Equus caballus A0A9L0T8X5, Small ribosomal subunit protein uS14

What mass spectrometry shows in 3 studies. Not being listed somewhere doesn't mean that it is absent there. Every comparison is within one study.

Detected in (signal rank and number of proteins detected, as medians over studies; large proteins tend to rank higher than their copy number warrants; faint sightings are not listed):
  articular cartilage; #730 of 3000 (1 study)
  common digital extensor tendon; #1300 of 3800 (1 study)
  deep digital flexor tendon; #1400 of 3900 (1 study)
  left atrium; #1300 of 3100 (1 study)
  left ventricle; #1400 of 2700 (1 study)
  superficial digital flexor tendon; #2100 of 4600 (1 study)
  right atrium; #1800 of 3000 (1 study)

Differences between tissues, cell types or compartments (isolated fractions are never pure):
  Equus caballus; superficial digital flexor tendon vs common digital extensor tendon: 2.1x lower (n=19)